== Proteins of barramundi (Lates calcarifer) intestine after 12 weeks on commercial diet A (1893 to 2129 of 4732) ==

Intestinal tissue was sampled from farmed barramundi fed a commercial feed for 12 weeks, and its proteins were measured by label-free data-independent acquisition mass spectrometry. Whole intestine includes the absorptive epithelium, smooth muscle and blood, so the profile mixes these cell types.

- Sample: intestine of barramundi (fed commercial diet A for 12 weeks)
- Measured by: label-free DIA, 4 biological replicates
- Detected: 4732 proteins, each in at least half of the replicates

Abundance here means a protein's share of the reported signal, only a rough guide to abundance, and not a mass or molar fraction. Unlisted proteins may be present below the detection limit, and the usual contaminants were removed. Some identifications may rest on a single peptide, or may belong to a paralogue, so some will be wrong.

id,accession,description,abundance (ppm)
A0A4W6G8L7,A0A4W6G8L7,Lactase,67
NFKB1,A0A4W6CPJ1,Nuclear factor NF-kappa-B p105 subunit (Nuclear factor of kappa light polypeptide gene enhancer in B-cells 1),67
GAK,A0A4W6EJG2,Cyclin G associated kinase,67
rplp2,A0A4W6CCT6,Large ribosomal subunit protein P2 (60S acidic ribosomal protein P2),67
NEU1,A0A4W6E2B4,Sialidase-1 (EC 3.2.1.18) (Lysosomal sialidase) (N-acetyl-alpha-neuraminidase 1),67
PPP3CA,A0A4W6EI20,Serine/threonine-protein phosphatase (EC 3.1.3.16),67
ppp2r2aa,A0A4W6G485,Serine/threonine-protein phosphatase 2A 55 kDa regulatory subunit B,67
IFI35,A0A4W6E300,Interferon-induced protein 35,67
A0A4W6D359,A0A4W6D359,BAR/IMD domain containing adaptor protein 2 like 2a,67
ACTR10,A0A4W6DNL4,Actin related protein 10,67
A0A4W6BTT6,A0A4W6BTT6,Carboxypeptidase (EC 3.4.16.-),67
pycr1a,A0A4W6G2V8,Pyrroline-5-carboxylate reductase (EC 1.5.1.2),67
PTRH2,A0A4W6EDH6,peptidyl-tRNA hydrolase (EC 3.1.1.29),67
IMPDH1,A0A4W6E3I4,Inosine-5'-monophosphate dehydrogenase (IMP dehydrogenase) (IMPD) (IMPDH) (EC 1.1.1.205),67
PDS5B,A0A4W6FGZ9,PDS5 cohesin associated factor B,67
IARS2,A0A4W6C9M9,isoleucine--tRNA ligase (EC 6.1.1.5) (Isoleucyl-tRNA synthetase),67
PLD1,A0A4W6DKE2,Phospholipase (EC 3.1.4.4),67
LOC108882225,A0A4W6EMR2,G domain-containing protein,67
LOC108876465,A0A4W6FND7,Ras homolog family member C,67
POLR2C,A0A4W6CZR6,RNA polymerase II subunit C,67
SPRYD7,A0A4W6D960,SPRY domain-containing protein 7,66
FAHD2A,A0A4W6C2J3,Fumarylacetoacetate hydrolase domain containing 2A,66
DDAH2,A0A4W6E567,Dimethylarginine dimethylaminohydrolase 2,66
PCYOX1,A0A4W6C120,Prenylcysteine oxidase 1 (EC 1.8.3.5),66
AACS,A0A4W6EH00,Acetoacetyl-CoA synthetase (EC 6.2.1.16),66
TPRG1,A0A4W6DLV9,Tumor protein p63 regulated 1,66
LOC108889630,A0A4W6E1N1,Pentraxin family member,66
SIRT5,A0A4W6D6R4,"NAD-dependent protein deacylase sirtuin-5, mitochondrial (EC 2.3.1.-) (Regulatory protein SIR2 homolog 5) (SIR2-like protein 5)",66
EIF4E,A0A4W6F8A3,Eukaryotic translation initiation factor 4eb,66
TMEM30A,A0A4W6DYS7,Cell cycle control protein,66
G3BP2,A0A4W6BSF7,G3BP stress granule assembly factor 2a,66
PTCD1,A0A4W6CSB7,Pentatricopeptide repeat domain 1,66
SDF2L1,A0A4W6FPA9,Stromal cell-derived factor 2-like 1,66
LOC108874011,A0A4W6FUQ0,ELAV-like protein,66
NUP93,A0A4W6DCR3,Nuclear pore complex protein Nup93,66
KYAT3,A0A4W6CZP4,Kynurenine--oxoglutarate transaminase 3,66
MTOR,A0A4W6BTQ5,Serine/threonine-protein kinase TOR (EC 2.7.11.1),66
PRMT3,A0A4W6EL80,Protein arginine methyltransferase 3,66
A0A4W6E4S5,A0A4W6E4S5,Complement component 7b,66
ARIH1,A0A4W6DJ07,RBR-type E3 ubiquitin transferase (EC 2.3.2.31),66
PDK4,A0A4W6EN25,Protein-serine/threonine kinase (EC 2.7.11.-),66
PCNA,A0A4W6C885,Proliferating cell nuclear antigen,65
CBFB,A0A4W6DD58,Core-binding factor subunit beta,65
AOX1,A0A4W6ESX0,xanthine dehydrogenase (EC 1.17.1.4),65
LOC108872694,A0A4W6FXU0,Heterogeneous nuclear ribonucleoprotein L2,65
ACSL3,A0A4W6E4E8,long-chain-fatty-acid--CoA ligase (EC 6.2.1.3),65
LOC108892635,A0A4W6FIM2,NACHT domain-containing protein,65
ARSA,A0A4W6DMZ3,Arylsulfatase A,65
A0A4W6DKN8,A0A4W6DKN8,Acidic leucine-rich nuclear phosphoprotein 32 family member,65
ANKRD44,A0A4W6F8R1,Ankyrin repeat domain 44,65
SPCS2,A0A4W6DUP2,Signal peptidase complex subunit 2,65
PKN1,A0A4W6EDM8,protein kinase C (EC 2.7.11.13),65
BPNT1,A0A4W6EH87,"3'(2'),5'-bisphosphate nucleotidase 1",65
A0A4W6E548,A0A4W6E548,Thiosulfate sulfurtransferase like domain containing 3,65
TMED7,A0A4W6BT47,Transmembrane p24 trafficking protein 7,64
COPS2,A0A4W6BRW5,COP9 signalosome complex subunit 2,64
ELMO1,A0A4W6CW44,"Engulfment and cell motility 1 (ced-12 homolog, C. elegans)",64
RAE1,A0A4W6F599,Rae1 protein homolog (mRNA-associated protein mrnp 41),64
A0A4W6EFB4,A0A4W6EFB4,Transmembrane 9 superfamily member,64
AARSD1,A0A4W6DJ82,Alanyl-tRNA synthetase domain containing 1,64
A0A4W6EK12,A0A4W6EK12,Semaphorin 4e,64
UBA2,A0A4W6EEB9,SUMO-activating enzyme subunit 2 (EC 2.3.2.-),64
SNX2,A0A4W6G665,Sorting nexin 2,64
SNX3,A0A4W6CF37,Sorting nexin-3,64
A0A4W6CGG5,A0A4W6CGG5,Ig-like domain-containing protein,64
A0A4W6D3S0,A0A4W6D3S0,"Cytochrome P450, family 2, subfamily N, polypeptide 13",64
pitpnb,A0A4W6DFU8,Phosphatidylinositol transfer protein beta isoform,64
rasal3,A0A4W6DEH7,Disabled homolog 2-interacting protein isoform X2,64
SET,A0A4W6DQQ0,SET nuclear proto-oncogene b,64
NDUFB5,A0A4W6FGJ5,"NADH dehydrogenase [ubiquinone] 1 beta subcomplex subunit 5, mitochondrial (Complex I-SGDH) (NADH-ubiquinone oxidoreductase SGDH subunit)",64
TKT,A0A4W6BPJ6,Transketolase (EC 2.2.1.1),64
STAG2,A0A4W6CDZ7,Cohesin subunit SA (SCC3 homolog) (Stromal antigen),63
sdsl,A0A4W6DHN8,L-serine ammonia-lyase (EC 4.3.1.17) (L-serine deaminase) (L-threonine dehydratase),63
USP7,A0A4W6C6Y4,Ubiquitin carboxyl-terminal hydrolase 7 (EC 3.4.19.12) (Ubiquitin thioesterase 7) (Ubiquitin-specific-processing protease 7),63
ACY3,A0A4W6C7W0,"Aspartoacylase (aminocyclase) 3, tandem duplicate 2",63
KPNA3,A0A4W6D883,Importin subunit alpha,63
LOC108892328,A0A4W6BNN4,Ig-like domain-containing protein,63
PARN,A0A4W6DM59,Poly(A)-specific ribonuclease (deadenylation nuclease),63
BTF3L4,A0A4W6DHM8,Transcription factor BTF3,63
ABR,A0A4W6EXI1,ABR activator of RhoGEF and GTPase,63
ACAD8,A0A4W6FMK3,"Acyl-CoA dehydrogenase family, member 8",63
STXBP2,A0A4W6FQ33,Syntaxin-binding protein 2 (Protein unc-18 homolog 2) (Protein unc-18 homolog B),63
VPS13C,A0A4W6CPA1,Vacuolar protein sorting 13 homolog C,63
APAF1,A0A4W6E5V1,Apoptotic peptidase activating factor 1,63
A0A4W6EHX0,A0A4W6EHX0,Serpin domain-containing protein,63
abcc3,A0A4W6BLT6,ABC-type glutathione-S-conjugate transporter (EC 7.6.2.3),63
LSM8,A0A4W6D041,U6 snRNA-associated Sm-like protein LSm8,63
LACTB,A0A4W6C7P3,"Lactamase, beta",63
KRTCAP3,A0A4W6FWF4,Keratinocyte associated protein 3,63
ACSS1,A0A4W6EZS6,Acetyl-coenzyme A synthetase (EC 6.2.1.1),63
TRMT2A,A0A4W6ELL3,tRNA (uracil(54)-C(5))-methyltransferase (EC 2.1.1.35),63
PPM1B,A0A4W6DR46,"Protein phosphatase, Mg2+/Mn2+ dependent, 1Ba",63
MICU1,A0A4W6EA24,"Calcium uptake protein 1, mitochondrial",63
SFXN5,A0A4W6DT05,Sidoreflexin,63
TRIP10,A0A4W6FE50,Thyroid hormone receptor interactor 10,62
A0A4W6C200,A0A4W6C200,Ig-like domain-containing protein,62
ACOT13,A0A4W6DVE9,Acyl-CoA thioesterase 13,62
A0A4W6BI87,A0A4W6BI87,Ig-like domain-containing protein,62
WDFY1,A0A4W6C1J4,WD repeat and FYVE domain containing 1,62
ANKFY1,A0A4W6EBI6,Ankyrin repeat and FYVE domain containing 1,62
TAOK3,A0A4W6E8S9,Serine/threonine-protein kinase TAO3 (EC 2.7.11.1) (Thousand and one amino acid protein 3),62
BSG,A0A4W6BYE0,Basigin,62
ND5,A0A0G2UMU1,NADH-ubiquinone oxidoreductase chain 5 (EC 7.1.1.2),62
LOC108900458,A0A4W6E4W6,Ras homolog family member C,62
A0A4W6DAY6,A0A4W6DAY6,Serine/threonine-protein kinase OSR1 (EC 2.7.11.1) (Oxidative stress-responsive 1 protein),62
DHRS1,A0A4W6CPW1,Dehydrogenase/reductase (SDR family) member 1,62
NADK2,A0A4W6DG43,"NAD kinase 2, mitochondrial (EC 2.7.1.23) (NAD kinase domain-containing protein 1, mitochondrial)",61
SNRPD3,A0A4W6CIH7,Small nuclear ribonucleoprotein Sm D3 (Sm-D3) (snRNP core protein D3),61
SEC11A,A0A4W6FP25,Signal peptidase complex catalytic subunit SEC11 (EC 3.4.21.89),61
GNB4,A0A4W6FCQ4,"Guanine nucleotide binding protein (G protein), beta polypeptide 4b",61
SLC25A21,A0A4W6BTL0,Mitochondrial 2-oxodicarboxylate carrier (Solute carrier family 25 member 21),61
ugt5d1,A0A4W6FQU3,UDP-glucuronosyltransferase (EC 2.4.1.17),61
LOC108882939,A0A4W6F7K2,calcium/calmodulin-dependent protein kinase (EC 2.7.11.17),61
LAMTOR3,A0A4W6EUL2,"Late endosomal/lysosomal adaptor, MAPK and MTOR activator 3",61
XPO1,A0A4W6BRQ1,Exportin 1,61
IYD,A0A4W6EDI1,iodotyrosine deiodinase (EC 1.21.1.1),61
PIN4,A0A4W6CTX6,Peptidyl-prolyl cis-trans isomerase (EC 5.2.1.8),61
FCHO2,A0A4W6F2J7,F-BAR domain only protein 2,61
D2K8K5,D2K8K5,Elongation factor-1 alpha,61
ADSL,A0A4W6D577,Adenylosuccinate lyase (ASL) (EC 4.3.2.2) (Adenylosuccinase),61
ACOX1,A0A4W6F0E2,Acyl-coenzyme A oxidase,61
SUSD2,A0A4W6CR89,Sushi domain containing 2,61
NRBP1,A0A4W6F1U5,Nuclear receptor binding protein 1,60
ADCYAP1,A0A4W6CBV1,Adenylate cyclase activating polypeptide 1,60
A0A4W6C4Y3,A0A4W6C4Y3,Uncharacterized protein,60
A0A4W6DE24,A0A4W6DE24,peptide-methionine (S)-S-oxide reductase (EC 1.8.4.11) (Peptide-methionine (S)-S-oxide reductase) (Protein-methionine-S-oxide reductase),60
METTL16,A0A4W6DHJ1,U6 small nuclear RNA (adenine-(43)-N(6))-methyltransferase (EC 2.1.1.-),60
ACTL6A,A0A4W6FGS9,Actin-like 6A,60
ARPIN,A0A4W6ES11,Arpin,60
PBLD,A0A4W6G0K0,Phenazine biosynthesis like protein domain containing,60
commd9,A0A4W6FFW7,COMM domain containing 9,60
GFUS,A0A4W6F9D0,"GDP-L-fucose synthase (EC 1.1.1.271) (GDP-4-keto-6-deoxy-D-mannose-3,5-epimerase-4-reductase)",60
A0A4W6DLR4,A0A4W6DLR4,Ig-like domain-containing protein,60
OCIAD2,A0A4W6EE60,OCIA domain containing 2,60
aqp8a.2,A0A4W6GBW4,Aquaporin 8b,60
si:dkey-256h2.1,A0A4W6G366,Peptide-N-glycosidase F N-terminal domain-containing protein,60
LOC108891577,A0A4W6ESM0,Lipase,60
agpat9l,A0A4W6BMC1,"1-acylglycerol-3-phosphate O-acyltransferase 9, like",60
rpz5,A0A4W6BNF2,Rapunzel 5,60
UBR1,A0A4W6F7L3,E3 ubiquitin-protein ligase (EC 2.3.2.27),60
AGAP2,A0A4W6C6Q5,"ArfGAP with GTPase domain, ankyrin repeat and PH domain 2",60
REL,A0A4W6BVD4,"REL proto-oncogene, NF-kB subunit",60
A0A4W6FLX2,A0A4W6FLX2,Uncharacterized protein,59
mgst3b,A0A4W6DJR7,Microsomal glutathione S-transferase 3b,59
OPA1,A0A4W6DQF9,"Dynamin-like 120 kDa protein, mitochondrial (EC 3.6.5.5)",59
NMT1,A0A4W6FJ90,Glycylpeptide N-tetradecanoyltransferase (EC 2.3.1.97),59
A0A4W6DH66,A0A4W6DH66,Peptidase S1 domain-containing protein,59
UBE2K,A0A4W6BTG0,E2 ubiquitin-conjugating enzyme (EC 2.3.2.23),59
SGK2,A0A4W6BTI8,Serum/glucocorticoid regulated kinase 2a,59
A0A4W6CAZ8,A0A4W6CAZ8,Calcium regulated heat stable protein 1,59
LOC127140946,A0A4W6BNZ3,Ig-like domain-containing protein,59
SMC3,A0A4W6DED2,Structural maintenance of chromosomes protein,59
A0A4W6CL38,A0A4W6CL38,G domain-containing protein,59
APOA1BP,A0A4W6E467,NAD(P)H-hydrate epimerase (EC 5.1.99.6) (Apolipoprotein A-I-binding protein) (AI-BP) (NAD(P)HX epimerase),59
A0A4W6CBQ6,A0A4W6CBQ6,FIIND domain-containing protein,59
TPP2,A0A4W6DAI1,Tripeptidyl-peptidase 2 (EC 3.4.14.10) (Tripeptidyl aminopeptidase),59
LAP3,A0A4W6EKK3,Cytosol aminopeptidase,59
THNSL2,A0A4W6DIH8,Threonine synthase-like 2,59
MAPRE2,A0A4W6CBB3,Microtubule-associated protein RP/EB family member 2,59
DRG2,A0A4W6C3P9,Developmentally regulated GTP binding protein 2,59
LOC108874798,A0A4W6BKM6,"Abhydrolase domain containing 6, acylglycerol lipase",59
SHPK,A0A4W6ENI1,Sedoheptulokinase,59
SRSF2,A0A4W6DV02,"Serine/arginine-rich splicing factor 2 (Splicing component, 35 kDa) (Splicing factor SC35) (Splicing factor, arginine/serine-rich 2)",59
LOC108880201,A0A4W6E2P2,non-specific serine/threonine protein kinase (EC 2.7.11.1),59
MBNL1,A0A4W6E4J0,Muscleblind-like splicing regulator 1,58
pak2b,A0A4W6CQD2,non-specific serine/threonine protein kinase (EC 2.7.11.1),58
A0A4W6BQ54,A0A4W6BQ54,Ig-like domain-containing protein,58
AGO3,A0A4W6ED81,Argonaute RISC catalytic component 3b,58
CELF1,A0A4W6CCH1,"Cugbp, Elav-like family member 1",58
PTGS1,A0A4W6BYZ5,Prostaglandin G/H synthase 1 (EC 1.14.99.1) (Cyclooxygenase-1) (Prostaglandin H2 synthase 1) (Prostaglandin-endoperoxide synthase 1),58
NSFL1C,A0A4W6BSV7,NSFL1 cofactor p47 (p97 cofactor p47),58
NIBAN2,A0A4W6FLK5,Niban apoptosis regulator 2b,58
LOC108888365,A0A4W6FZB7,Fibrinogen C-terminal domain-containing protein,58
CIAPIN1,A0A4W6CZP3,Anamorsin (Cytokine-induced apoptosis inhibitor 1) (Fe-S cluster assembly protein DRE2 homolog),58
ARHGAP10,A0A4W6ETL0,Rho GTPase activating protein 10,58
NAPG,A0A4W6FQV8,Gamma-soluble NSF attachment protein (N-ethylmaleimide-sensitive factor attachment protein gamma),58
A0A4W6FTC7,A0A4W6FTC7,Septin,58
LOC108890247,A0A4W6BIW2,C1q domain-containing protein,57
CNNM4,A0A4W6FJE6,Metal transporter,57
NENF,A0A4W6DDZ5,Neudesin neurotrophic factor,57
zyx,A0A4W6DCT4,Zyxin,57
PHYH,A0A4W6F6N5,phytanoyl-CoA dioxygenase (EC 1.14.11.18) (Phytanic acid oxidase) (Phytanoyl-CoA alpha-hydroxylase),57
HACL1,A0A4W6DJ62,2-hydroxyacyl-CoA lyase (EC 4.1.2.63),57
CSNK1G2,A0A4W6CSJ0,non-specific serine/threonine protein kinase (EC 2.7.11.1),57
LOC108877193,A0A4W6FRU8,Prothrombin (EC 3.4.21.5) (Coagulation factor II),57
A0A4W6FCX2,A0A4W6FCX2,Ig-like domain-containing protein,57
COX3,A0A0G2UPA1,Cytochrome c oxidase subunit 3,57
GMPPA,A0A4W6DI26,GDP-mannose pyrophosphorylase Aa,57
A0A4W6FV52,A0A4W6FV52,PLD phosphodiesterase domain-containing protein,57
SCRIB,A0A4W6DW53,Scribble planar cell polarity protein,57
PTPN11,A0A4W6DEV9,Tyrosine-protein phosphatase non-receptor type (EC 3.1.3.48),57
A0A4W6DM09,A0A4W6DM09,"Dehydrogenase/reductase 11b, tandem duplicate 1",56
SLC6A18,A0A4W6FSC0,Transporter,56
c6.2,A0A4W6E3K0,Complement component 6,56
ARHGEF6,A0A4W6EA31,Rac/Cdc42 guanine nucleotide exchange factor 6,56
NONO,A0A4W6FRL5,"Non-POU domain containing, octamer-binding",56
DNM1L,A0A4W6F6X9,Dynamin-1-like protein (EC 3.6.5.5) (Interferon-induced GTP-binding protein Mx) (Interferon-inducible Mx protein),56
PFKFB4,A0A4W6F747,"6-phosphofructo-2-kinase/fructose-2,6-biphosphatase 4a",56
HIBCH,A0A4W6FEK7,3-hydroxyisobutyryl-CoA hydrolase (HIB-CoA hydrolase) (HIBYL-CoA-H) (EC 3.1.2.4) (3-hydroxyisobutyryl-coenzyme A hydrolase),56
ITPK1,A0A4W6FCU5,"Inositol-tetrakisphosphate 1-kinase (EC 2.7.1.134) (EC 2.7.1.159) (Inositol 1,3,4-trisphosphate 5/6-kinase)",56
MAGT1,A0A4W6D996,Magnesium transporter protein 1 (Dolichyl-diphosphooligosaccharide--protein glycosyltransferase subunit MAGT1),56
IMPA1,A0A4W6CN86,Inositol-1-monophosphatase (EC 3.1.3.25),56
PCYT1A,A0A4W6F222,choline-phosphate cytidylyltransferase (EC 2.7.7.15),56
LDHD,A0A4W6ENZ4,D-lactate dehydrogenase (cytochrome) (EC 1.1.2.4),56
TMOD3,A0A4W6CEV8,Tropomodulin 2,56
A0A4W6FQH6,A0A4W6FQH6,Cullin 7,56
A0A4W6E5X1,A0A4W6E5X1,Carnitine O-acetyltransferase b,56
RIC8B,A0A4W6E380,Synembryn (Protein Ric-8),56
rab18a,A0A4W6G7S0,"RAB18A, member RAS oncogene family",56
DGKA,A0A4W6FFC0,Diacylglycerol kinase (DAG kinase) (EC 2.7.1.107),56
UBE2D1,A0A4W6EDS6,Ubiquitin-conjugating enzyme E2D 1a,56
LOC108901835,A0A4W6BK50,C-type lectin domain-containing protein,56
CPB1,A0A4W6D8L6,Carboxypeptidase B (EC 3.4.17.2),55
DNAJB11,A0A4W6CZ92,DnaJ homolog subfamily B member 11 (ER-associated DNAJ) (ER-associated Hsp40 co-chaperone) (Endoplasmic reticulum DNA J domain-containing protein 3),55
A0A4W6CQG5,A0A4W6CQG5,Alpha-mannosidase (EC 3.2.1.-),55
C2orf76,A0A4W6CWU2,Chromosome 2 open reading frame 76,55
ABHD16A,A0A4W6BYG9,"Abhydrolase domain containing 16A, phospholipase",55
A0A4W6C384,A0A4W6C384,Rhodanese domain-containing protein,55
LAMTOR2,A0A4W6BNJ0,"Late endosomal/lysosomal adaptor, MAPK and MTOR activator 2",55
AFG3L2,A0A4W6CFG5,AFG3-like AAA ATPase 2,55
CBX3,A0A4W6EA65,"Chromobox homolog 3a (HP1 gamma homolog, Drosophila)",55
DYNLRB1,A0A4W6C2J6,Dynein light chain roadblock,55
DNAJC13,A0A4W6E2H2,DnaJ heat shock protein family (Hsp40) member C13,55
ANP32D,A0A4W6F7J7,Acidic leucine-rich nuclear phosphoprotein 32 family member,55
CTCF,A0A4W6BTE8,CCCTC-binding factor,55
dnase1l4.2,A0A4W6DCJ0,"Deoxyribonuclease 1 like 4, tandem duplicate 2",55
LOC108877880,A0A4W6ER71,Ras homolog family member C,55
EIF1,A0A4W6DF92,Eukaryotic translation initiation factor 1 (Protein translation factor SUI1 homolog),55
PSMD4,A0A4W6FDF2,26S proteasome non-ATPase regulatory subunit 4 (26S proteasome regulatory subunit RPN10),55
YBX2,A0A4W6CTW3,Y-box binding protein 2,55
EHD3,A0A4W6EL40,EH-domain containing 3,55
A0A4W6CZJ7,A0A4W6CZJ7,cysteine--tRNA ligase (EC 6.1.1.16) (Cysteinyl-tRNA synthetase),55
SNRNP40,A0A4W6CXQ0,Small nuclear ribonucleoprotein 40 (U5),55
STIM1,A0A4W6DU59,Stromal interaction molecule 1a,55
MRPL1,A0A4W6CPS9,Mitochondrial ribosomal protein L1,55
LOC108878770,A0A4W6GAV9,Hcy-binding domain-containing protein,55
RNLS,A0A4W6G3F6,"Renalase, FAD-dependent amine oxidase",55